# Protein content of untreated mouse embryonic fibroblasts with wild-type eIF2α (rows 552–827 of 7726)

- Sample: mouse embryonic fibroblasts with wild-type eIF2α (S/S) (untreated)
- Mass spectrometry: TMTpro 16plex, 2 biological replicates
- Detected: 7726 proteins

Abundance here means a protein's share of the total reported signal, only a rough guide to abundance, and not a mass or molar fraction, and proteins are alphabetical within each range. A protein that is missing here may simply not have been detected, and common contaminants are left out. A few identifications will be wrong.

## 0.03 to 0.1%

| Symbol | Protein id | Name |
| --- | --- | --- |
| Acaa1a/Acaa1b | Q921H8 | 3-ketoacyl-CoA thiolase A, peroxisomal |
| Acad9 | Q8JZN5 | Complex I assembly factor ACAD9, mitochondrial |
| Acadvl | P50544 | Very long-chain specific acyl-CoA dehydrogenase, mitochondrial |
| Acat1 | Q8QZT1 | Acetyl-CoA acetyltransferase, mitochondrial |
| Aco1 | P28271 | Cytoplasmic aconitate hydratase |
| Acsl3 | Q9CZW4 | Fatty acid CoA ligase Acsl3 |
| Acta2/Actg2 | P62737 | Actin, aortic smooth muscle |
| Ada | P03958 | Adenosine deaminase |
| Adh5 | P28474 | Alcohol dehydrogenase class-3 |
| Adsl | P54822 | Adenylosuccinate lyase |
| Adss2 | P46664 | Adenylosuccinate synthetase isozyme 2 |
| Afg2a | Q3UMC0 | ATPase family gene 2 protein homolog A |
| Ahcyl1 | Q80SW1 | S-adenosylhomocysteine hydrolase-like protein 1 |
| Ahsa1 | Q8BK64 | Activator of 90 kDa heat shock protein ATPase homolog 1 |
| Aldh1l2 | Q8K009 | Mitochondrial 10-formyltetrahydrofolate dehydrogenase |
| Aldh9a1 | Q9JLJ2 | 4-trimethylaminobutyraldehyde dehydrogenase |
| Ankrd17 | Q99NH0 | Ankyrin repeat domain-containing protein 17 |
| Anxa8 | O35640 | Annexin A8 |
| Ap2m1 | P84091 | AP-2 complex subunit mu |
| Aprt | P08030 | Adenine phosphoribosyltransferase |
| Aqr | Q8CFQ3 | RNA helicase aquarius |
| Asph | Q8BSY0 | Aspartyl/asparaginyl beta-hydroxylase |
| Atl3 | Q91YH5 | Atlastin-3 |
| Atp6v1a | P50516 | V-type proton ATPase catalytic subunit A |
| Atxn2l | A0A0U1RPL0 | Ataxin 2-like |
| Baiap2 | Q8BKX1 | BAR/IMD domain-containing adapter protein 2 |
| Baz1b | Q9Z277 | Tyrosine-protein kinase BAZ1B |
| Blmh | Q8R016 | Bleomycin hydrolase |
| Bzw1 | Q9CQC6 | eIF5-mimic protein 2 |
| Cars1 | Q9ER72 | Cysteine--tRNA ligase, cytoplasmic |
| Cbx3 | P23198 | Chromobox protein homolog 3 |
| Cc2d1a | Q8K1A6 | Coiled-coil and C2 domain-containing protein 1A |
| Cd2ap | Q9JLQ0 | CD2-associated protein |
| Cdc37 | Q61081 | Hsp90 co-chaperone Cdc37 |
| Cdc42 | P60766 | Cell division control protein 42 homolog |
| Cdc5l | Q6A068 | Cell division cycle 5-like protein |
| Cebpz | A0A0R4J046 | CCAAT/enhancer-binding protein zeta |
| Cenpe | E9QKK1 | Kinesin-like protein |
| Cenpf | E9Q3P4 | Centromere protein F |
| Clic1 | Q9Z1Q5 | Chloride intracellular channel protein 1 |
| Col5a2 | Q3U962 | Collagen alpha-2(V) chain |
| Cops2 | P61202 | COP9 signalosome complex subunit 2 |
| Cops4 | O88544 | COP9 signalosome complex subunit 4 |
| Coro1c | Q9WUM4 | Coronin-1C |
| Cox4i1 | P19783 | Cytochrome c oxidase subunit 4 isoform 1, mitochondrial |
| Csnk2a2 | O54833 | Casein kinase II subunit alpha' |
| Csrp1 | P97315 | Cysteine and glycine-rich protein 1 |
| Ctnnd1 | P30999 | Catenin delta-1 |
| Cyfip1 | Q7TMB8 | Cytoplasmic FMR1-interacting protein 1 |
| Dbnl | Q62418 | Drebrin-like protein |
| Dclk1 | Q9JLM8 | Serine/threonine-protein kinase DCLK1 |
| Ddost | O54734 | Dolichyl-diphosphooligosaccharide--protein glycosyltransferase 48 kDa subunit |
| Ddx17 | Q501J6 | Probable ATP-dependent RNA helicase DDX17 |
| Ddx19a | Q61655 | ATP-dependent RNA helicase DDX19A |
| Ddx27 | Q921N6 | Probable ATP-dependent RNA helicase DDX27 |
| Dhx29 | Q6PGC1 | ATP-dependent RNA helicase DHX29 |
| Dlat | Q8BMF4 | Dihydrolipoyllysine-residue acetyltransferase component of pyruvate dehydrogenase complex, mitochondrial |
| Dnajb11 | Q99KV1 | DnaJ homolog subfamily B member 11 |
| Dnajc13 | G3X922 | DnaJ heat shock protein family (Hsp40) member C13 |
| Dnm2 | P39054 | Dynamin-2 |
| Dpp3 | Q99KK7 | Dipeptidyl peptidase 3 |
| Drg1 | P32233 | Developmentally-regulated GTP-binding protein 1 |
| Ehd2 | Q8BH64 | EH domain-containing protein 2 |
| Eif2a | Q8BJW6 | Eukaryotic translation initiation factor 2A |
| Eif3e | P60229 | Eukaryotic translation initiation factor 3 subunit E |
| Eif3m | Q99JX4 | Eukaryotic translation initiation factor 3 subunit M |
| Eif4a3 | Q91VC3 | Eukaryotic initiation factor 4A-III |
| Eif5 | P59325 | Eukaryotic translation initiation factor 5 |
| Erc1 | Q99MI1 | ELKS/Rab6-interacting/CAST family member 1 |
| Esd | Q9R0P3 | S-formylglutathione hydrolase |
| Etfa | Q99LC5 | Electron transfer flavoprotein subunit alpha, mitochondrial |
| FAM120A | Q6A0A9 | Constitutive coactivator of PPAR-gamma-like protein 1 |
| Fbl | P35550 | rRNA 2'-O-methyltransferase fibrillarin |
| Fdps | Q920E5 | Farnesyl pyrophosphate synthase |
| Flii | Q9JJ28 | Protein flightless-1 homolog |
| Ftsj3 | Q9DBE9 | pre-rRNA 2'-O-ribose RNA methyltransferase FTSJ3 |
| Fxr1 | Q61584 | RNA-binding protein FXR1 |
| Gfm1 | Q8K0D5 | Elongation factor G, mitochondrial |
| Glod4 | Q9CPV4 | Glyoxalase domain-containing protein 4 |
| Gm49804 | A0A3B2W864 | Small ribosomal subunit protein eS10 |
| Gnl3 | Q8CI11 | Guanine nucleotide-binding protein-like 3 |
| Gpc4 | P51655 | Glypican-4 |
| Gpx1 | P11352 | Glutathione peroxidase 1 |
| Gstm1 | P10649 | Glutathione S-transferase Mu 1 |
| Gtf2i | Q3UHU8 | General transcription factor II-I |
| Gtpbp4 | Q99ME9 | GTP-binding protein 4 |
| H2ax | P27661 | Histone H2AX |
| Hat1 | Q8BY71 | Histone acetyltransferase type B catalytic subunit |
| Hdgf | P51859 | Hepatoma-derived growth factor |
| Hk1 | P17710 | Hexokinase-1 |
| Hk2 | O08528 | Hexokinase-2 |
| Hnrnpc | Q9Z204 | Heterogeneous nuclear ribonucleoproteins C1/C2 |
| Hp1bp3 | Q3TEA8 | Heterochromatin protein 1-binding protein 3 |
| Hsd17b12 | O70503 | Very-long-chain 3-oxoacyl-CoA reductase |
| Hspa1b/Hspa1a | P17879 | Heat shock 70 kDa protein 1B |
| Hspa4l | P48722 | Heat shock 70 kDa protein 4L |
| Idh3a | Q9D6R2 | Isocitrate dehydrogenase [NAD] subunit alpha, mitochondrial |
| Ik | Q9Z1M8 | Protein Red |
| Ilf2 | Q9CXY6 | Interleukin enhancer-binding factor 2 |
| Ilf3 | Q9Z1X4 | Interleukin enhancer-binding factor 3 |
| Ilk | O55222 | Scaffold protein ILK |
| Ints1 | Q6P4S8 | Integrator complex subunit 1 |
| Ipo7 | Q9EPL8 | Importin-7 |
| Iqgap3 | F8VQ29 | IQ motif containing GTPase activating protein 3 |
| Itgav | P43406 | Integrin alpha-V |
| Kif23 | E9Q5G3 | Kinesin-like protein KIF23 |
| Klc1 | Q7TNF4 | Kinesin light chain |
| Lamb1 | P02469 | Laminin subunit beta-1 |
| Lamc1 | F8VQJ3 | Laminin subunit gamma-1 |
| Larp1 | Q6ZQ58 | La-related protein 1 |
| Lima1 | Q9ERG0 | LIM domain and actin-binding protein 1 |
| Lmo7 | E9PYF4 | LIM domain only 7 |
| Lonp1 | Q8CGK3 | Lon protease homolog, mitochondrial |
| Lrrc47 | Q505F5 | Leucine-rich repeat-containing protein 47 |
| Man2a1 | P27046 | Alpha-mannosidase 2 |
| Manf | Q9CXI5 | Mesencephalic astrocyte-derived neurotrophic factor |
| Mapk1 | P63085 | Mitogen-activated protein kinase 1 |
| Mdh1 | P14152 | Malate dehydrogenase, cytoplasmic |
| Metap2 | O08663 | Methionine aminopeptidase 2 |
| Mme | Q61391 | Neprilysin |
| Mrto4 | Q9D0I8 | mRNA turnover protein 4 homolog |
| Msh2 | P43247 | DNA mismatch repair protein Msh2 |
| Mtrex | Q9CZU3 | Exosome RNA helicase MTR4 |
| Nans | Q99J77 | N-acetylneuraminate-9-phosphate synthase |
| Ncapg | E9PWG6 | Non-SMC condensin I complex, subunit G |
| Ncbp1 | Q3UYV9 | Nuclear cap-binding protein subunit 1 |
| Nckap1 | P28660 | Nck-associated protein 1 |
| Ndufs1 | Q91VD9 | NADH-ubiquinone oxidoreductase 75 kDa subunit, mitochondrial |
| Ndufv1 | Q91YT0 | NADH dehydrogenase [ubiquinone] flavoprotein 1, mitochondrial |
| Niban2 | Q8R1F1 | Protein Niban 2 |
| Nmt1 | O70310 | Glycylpeptide N-tetradecanoyltransferase 1 |
| Nnt | Q61941 | NAD(P) transhydrogenase, mitochondrial |
| Nomo1 | Q6GQT9 | BOS complex subunit NOMO1 |
| Nop56 | Q9D6Z1 | Nucleolar protein 56 |
| Npepps | Q11011 | Puromycin-sensitive aminopeptidase |
| Nucb1 | Q02819 | Nucleobindin-1 |
| Nup133 | Q8R0G9 | Nuclear pore complex protein Nup133 |
| Nup160 | Q9Z0W3 | Nuclear pore complex protein Nup160 |
| Ogt | Q8CGY8 | UDP-N-acetylglucosamine--peptide N-acetylglucosaminyltransferase 110 kDa subunit |
| Pacsin2 | Q9WVE8 | Protein kinase C and casein kinase substrate in neurons protein 2 |
| Pafah1b1 | P63005 | Platelet-activating factor acetylhydrolase IB subunit beta |
| Pak2 | Q8CIN4 | Serine/threonine-protein kinase PAK 2 |
| Pakap | O54931 | PALM2-AKAP2 fusion protein |
| Palld | K0BWC3 | Palladin |
| Pbrm1 | Q8BSQ9 | Protein polybromo-1 |
| Pcbp2 | Q61990 | Poly(rC)-binding protein 2 |
| Pck2 | Q8BH04 | Phosphoenolpyruvate carboxykinase [GTP], mitochondrial |
| Pdha1 | P35486 | Pyruvate dehydrogenase E1 component subunit alpha, somatic form, mitochondrial |
| Pdia6 | Q922R8 | Protein disulfide-isomerase A6 |
| Pdlim5 | Q8CI51 | PDZ and LIM domain protein 5 |
| Pds5a | Q6A026 | Sister chromatid cohesion protein PDS5 homolog A |
| Pebp1 | P70296 | Phosphatidylethanolamine-binding protein 1 |
| Pgm1 | Q9D0F9 | Phosphoglucomutase-1 |
| Phldb2 | Q8K1N2 | Pleckstrin homology-like domain family B member 2 |
| Pla2g4a | P47713 | Cytosolic phospholipase A2 |
| Plaa | P27612 | Phospholipase A-2-activating protein |
| Plod2 | Q9R0B9 | Procollagen-lysine,2-oxoglutarate 5-dioxygenase 2 |
| Plxnb2 | B2RXS4 | Plexin-B2 |
| Polr1a | O35134 | DNA-directed RNA polymerase I subunit RPA1 |
| Polr2b | Q8CFI7 | DNA-directed RNA polymerase II subunit RPB2 |
| Ppp2r2a | Q6P1F6 | Serine/threonine-protein phosphatase 2A 55 kDa regulatory subunit B alpha isoform |
| Prdx4 | O08807 | Peroxiredoxin-4 |
| Prpf40a | Q9R1C7 | Pre-mRNA-processing factor 40 homolog A |
| Psma5 | Q9Z2U1 | Proteasome subunit alpha type-5 |
| Psmb3 | Q9R1P1 | Proteasome subunit beta type-3 |
| Psmb7 | P70195 | Proteasome subunit beta type-7 |
| Psme1 | P97371 | Proteasome activator complex subunit 1 |
| Rab11b | P46638 | Ras-related protein Rab-11B |
| Rab14 | Q91V41 | Ras-related protein Rab-14 |
| Rad23b | P54728 | UV excision repair protein RAD23 homolog B |
| Rai14 | A0A2I3BPY7 | Retinoic acid induced 14 |
| Raly | Q64012 | RNA-binding protein Raly |
| Rasa3 | Q60790 | Ras GTPase-activating protein 3 |
| Raver1 | Q9CW46 | Ribonucleoprotein PTB-binding 1 |
| Rbbp7 | Q60973 | Histone-binding protein RBBP7 |
| Rbm39 | Q8VH51 | RNA-binding protein 39 |
| Rcn1 | Q05186 | Reticulocalbin-1 |
| Rfc1 | P35601 | Replication factor C subunit 1 |
| Rhoa | Q9QUI0 | Transforming protein RhoA |
| Rif1 | J7I1C3 | Telomere-associated protein RIF1 |
| Rock2 | P70336 | Rho-associated protein kinase 2 |
| Rpl11 | Q9CXW4 | Large ribosomal subunit protein uL5 |
| Rpl13 | P47963 | Large ribosomal subunit protein eL13 |
| Rpl30 | P62889 | Large ribosomal subunit protein eL30 |
| Rpl32 | P62911 | Large ribosomal subunit protein eL32 |
| Rpl38 | Q9JJI8 | Large ribosomal subunit protein eL38 |
| Rpl8 | P62918 | Large ribosomal subunit protein uL2 |
| Rpl9 | P51410 | Large ribosomal subunit protein uL6 |
| Rpn2 | Q9DBG6 | Dolichyl-diphosphooligosaccharide--protein glycosyltransferase subunit 2 |
| Rps17 | P63276 | Small ribosomal subunit protein eS17 |
| Rps18 | P62270 | Small ribosomal subunit protein uS13 |
| Rps19 | Q9CZX8 | Small ribosomal subunit protein eS19 |
| Rps24 | P62849 | Small ribosomal subunit protein eS24 |
| Rps25 | P62852 | Small ribosomal subunit protein eS25 |
| Rps7 | P62082 | Small ribosomal subunit protein eS7 |
| Rrp12 | Q6P5B0 | RRP12-like protein |
| Sae1 | Q9R1T2 | SUMO-activating enzyme subunit 1 |
| Samhd1 | Q60710 | Deoxynucleoside triphosphate triphosphohydrolase SAMHD1 |
| Sart1 | Q9Z315 | U4/U6.U5 tri-snRNP-associated protein 1 |
| Scp2 | P32020 | Sterol carrier protein 2 |
| Sec24c | Q8CGF4 | Sec24 related gene family, member C (S. cerevisiae) |
| Septin2 | P42208 | Septin-2 |
| Sh3gl1 | Q62419 | Endophilin-A2 |
| Skic8 | Q9ERF3 | Superkiller complex protein 8 |
| Smarca4 | Q3TKT4 | SWI/SNF-related matrix-associated actin-dependent regulator of chromatin subfamily A member 4 |
| Smarcc1 | P97496 | SWI/SNF complex subunit SMARCC1 |
| Snrpd2 | P62317 | Small nuclear ribonucleoprotein Sm D2 |
| Snw1 | Q9CSN1 | SNW domain-containing protein 1 |
| Son | Q9QX47 | Protein SON |
| Srm | Q64674 | Spermidine synthase |
| Srp54 | P14576 | Signal recognition particle subunit SRP54 |
| Ssrp1 | Q08943 | FACT complex subunit SSRP1 |
| St13 | Q99L47 | Hsc70-interacting protein |
| Stt3a | P46978 | Dolichyl-diphosphooligosaccharide--protein glycosyltransferase subunit STT3A |
| Sugt1 | Q9CX34 | Protein SGT1 homolog |
| Supt6h | Q62383 | Transcription elongation factor SPT6 |
| Tardbp | Q921F2 | TAR DNA-binding protein 43 |
| Tbca | P48428 | Tubulin-specific chaperone A |
| Tcea1 | P10711 | Transcription elongation factor A protein 1 |
| Tcerg1 | Q8CGF7 | Transcription elongation regulator 1 |
| Tnks1bp1 | P58871 | 182 kDa tankyrase-1-binding protein |
| Top1 | Q04750 | DNA topoisomerase 1 |
| Trrap | Q80YV3 | Transformation/transcription domain-associated protein |
| Tubb6 | Q922F4 | Tubulin beta-6 chain |
| Txlna | Q6PAM1 | Alpha-taxilin |
| Txnl1 | Q8CDN6 | Thioredoxin-like protein 1 |
| Uba2 | Q9Z1F9 | SUMO-activating enzyme subunit 2 |
| Uba6 | Q8C7R4 | Ubiquitin-like modifier-activating enzyme 6 |
| Ubap2l | Q80X50 | Ubiquitin-associated protein 2-like |
| Ube2l3 | P68037 | Ubiquitin-conjugating enzyme E2 L3 |
| Ube3a | Q5DTH1 | Ubiquitin-protein ligase E3A |
| Ubr5 | Q80TP3 | E3 ubiquitin-protein ligase UBR5 |
| Ubtf | P25976 | Nucleolar transcription factor 1 |
| Usp47 | Q8BY87 | Ubiquitin carboxyl-terminal hydrolase 47 |
| Usp7 | Q6A4J8 | Ubiquitin carboxyl-terminal hydrolase 7 |
| Utp14a | Q640M1 | U3 small nucleolar RNA-associated protein 14 homolog A |
| Vdac2 | Q60930 | Non-selective voltage-gated ion channel VDAC2 |
| Xrn2 | Q9DBR1 | 5'-3' exoribonuclease 2 |
| Ywhah | P68510 | 14-3-3 protein eta |

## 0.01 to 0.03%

| Gene | Accession | Name |
| --- | --- | --- |
| Aacs | Q9D2R0 | Acetoacetyl-CoA synthetase |
| Acsl4 | Q9QUJ7 | Long-chain-fatty-acid--CoA ligase 4 |
| Arpc1b | Q9WV32 | Actin-related protein 2/3 complex subunit 1B |
| Arpc2 | Q9CVB6 | Actin-related protein 2/3 complex subunit 2 |
| Atad3a | Q925I1 | ATPase family AAA domain-containing protein 3A |
| Atxn10 | P28658 | Ataxin-10 |
| Bzw2 | Q91VK1 | eIF5-mimic protein 1 |
| Ciapin1 | Q8WTY4 | Anamorsin |
| Cops3 | O88543 | COP9 signalosome complex subunit 3 |
| Cpne3 | Q8BT60 | Copine-3 |
| Ddx18 | Q8K363 | ATP-dependent RNA helicase DDX18 |
| Dnajc8 | Q6NZB0 | DnaJ homolog subfamily C member 8 |
| Dpysl2 | O08553 | Dihydropyrimidinase-related protein 2 |
| Exosc10 | P56960 | Exosome complex component 10 |
| Gemin5 | B7ZN04 | Gem-associated protein 5 |
| Hnrnpul1 | Q8VDM6 | Heterogeneous nuclear ribonucleoprotein U-like protein 1 |
| Ipo9 | Q91YE6 | Importin-9 |
| Lgals3 | P16110 | Galectin-3 |
| Map1b | P14873 | Microtubule-associated protein 1B |
| Mrc2 | Q64449 | C-type mannose receptor 2 |
| Nsfl1c | Q9CZ44 | NSFL1 cofactor p47 |
| Nup50 | Q9JIH2 | Nuclear pore complex protein Nup50 |
| Phb2 | O35129 | Prohibitin-2 |
| Pspc1 | Q8R326 | Paraspeckle component 1 |
| Pum3 | Q8BKS9 | Pumilio homolog 3 |
| Rab2a | P53994 | Ras-related protein Rab-2A |
| Rabgap1 | A2AWA9 | Rab GTPase-activating protein 1 |
| Rbm25 | B2RY56 | RNA-binding protein 25 |
| Rps15a | P62245 | Small ribosomal subunit protein uS8 |
| Sec61a1 | P61620 | Protein transport protein Sec61 subunit alpha isoform 1 |
| Sec63 | Q8VHE0 | Translocation protein SEC63 homolog |
| Slc3a2 | P10852 | Amino acid transporter heavy chain SLC3A2 |
| Srp68 | Q8BMA6 | Signal recognition particle subunit SRP68 |
| Taldo1 | Q93092 | Transaldolase |
| U2af1 | Q9D883 | Splicing factor U2AF 35 kDa subunit |
| U2af2 | P26369 | Splicing factor U2AF 65 kDa subunit |
| Ywhab | Q9CQV8 | 14-3-3 protein beta/alpha |